Title: cysB, HTH-type transcriptional regulator CysB in Escherichia coli

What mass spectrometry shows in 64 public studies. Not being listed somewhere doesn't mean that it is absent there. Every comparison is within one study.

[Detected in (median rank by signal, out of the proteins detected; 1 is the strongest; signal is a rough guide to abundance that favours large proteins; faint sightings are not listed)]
cultured cells (Escherichia coli with Escherichia virus T7) [rank 640 of 2700 (1 study)]
cultured cells (Escherichia coli with Piromyces finnis) [rank 620 of 1600 (1 study)]
cultured cells [rank 800 of 1800 (55 studies, middle half 580 to 910)]
adhered cells [rank 620 of 1000 (1 study)]
biofilm [rank 930 of 2100 (2 studies, 890 to 970)]
cultured cells (Escherichia coli with Escherichia phage hildybeyeler) [rank 1300 of 2400 (1 study)]

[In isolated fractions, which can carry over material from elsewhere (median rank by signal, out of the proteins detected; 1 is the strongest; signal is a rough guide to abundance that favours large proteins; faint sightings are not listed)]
cultured cells, soluble high molecular weight fraction [rank 240 of 1800 (1 study)]
cultured cells, protein aggregates [rank 560 of 2400 (1 study)]
cultured cells, membrane vesicles, gradient fraction 11 [rank 510 of 1900 (1 study)]
cultured cells, insoluble fraction [rank 650 of 2200 (1 study)]

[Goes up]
dnaKJ deletion vs wild type [Escherichia coli MG1655 cells grown in LB]: 1.9x (n=2)
dnaKJ and lon deletion vs wild type [Escherichia coli MG1655 cells grown in LB]: 2.4x (n=2)
hfq deletion vs wild type [Escherichia coli K-12 MG1655 cells grown in Gutnick minimal medium and nitrogen-starved for 24 h]: 1.6x (n=3)
5x rnpA49 amplification vs rnpA49 parent, both at 40 C [Escherichia coli K-12 MG1655 cultures]: 1.3x (n=2)
K4M-derived strains (cnFDH) vs K4e parent (psFDH), during mevalonate production [formatotrophic engineered Escherichia coli strains carrying a mevalonate pathway plasmid, grown on formate and glucose]: 3.3x (n=4)
K4M* strain vs K4e parental strain, during mevalonate production [engineered formatotrophic Escherichia coli K4 strains carrying the mevalonate pathway plasmid]: 3.6x (n=4)
evolved K4Me1 vs K4e parental strain, during mevalonate production [engineered formatotrophic Escherichia coli K4 strains carrying the mevalonate pathway plasmid]: 2.9x (n=4)
evolved K4Me2 vs K4e parental strain, during mevalonate production [engineered formatotrophic Escherichia coli K4 strains carrying the mevalonate pathway plasmid]: 3.6x (n=4)
K4M* strain vs K4e parental strain [engineered formatotrophic Escherichia coli K4 strains]: 2.5x (n=3); this study has 2 more such comparisons
EPEC-0 infection (2 h) vs uninfected [human SNU-C5 colorectal cancer cells]: 5.9x (n=2)
EPEC-1 infection (2 h) vs uninfected [human SNU-C5 colorectal cancer cells]: 27x (n=2)
EPEC-2 infection (2 h) vs uninfected [human SNU-C5 colorectal cancer cells]: 21x (n=2)
EPEC-1 TirAA infection (2 h) vs uninfected [human SNU-C5 colorectal cancer cells]: 30x (n=2)

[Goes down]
90 min outgrowth vs stationary phase (0 min) [Escherichia coli K-12 cells growing in LB]: 1.9x (n=2)

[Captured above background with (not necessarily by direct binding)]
RpoB-SPA pull-down vs untagged K12 mock pull-down [anti-FLAG pull-downs from Escherichia coli K12 lysate with TEV elution]: 29x (n=3, technical repeats)